**Plasmodium falciparum PF3D7_0417900 (Uncharacterized protein)**

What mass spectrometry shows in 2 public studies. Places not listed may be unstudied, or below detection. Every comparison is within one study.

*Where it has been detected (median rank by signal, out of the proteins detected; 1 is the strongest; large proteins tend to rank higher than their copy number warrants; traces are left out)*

* stage V gametocytes; rank 920 of 2300 (1 study)
* cultured cells; rank 2500 of 4100 (1 study)

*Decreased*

* Plasmodium falciparum parasites in cultured human red blood cells, whole cell lysate; GID2 knockout vs wild type: 1.9x (n=5)
* Plasmodium falciparum IGP2 gametocytes in cultured human red blood cells; DPL deletion vs wild type, day 6: 2x (n=4)
* Plasmodium falciparum IGP2 gametocytes in cultured human red blood cells; DPL deletion vs wild type, day 9: 2x (n=4)
* Plasmodium falciparum IGP2 gametocytes in cultured human red blood cells; DPL deletion vs wild type, day 12: 2.5x (n=4)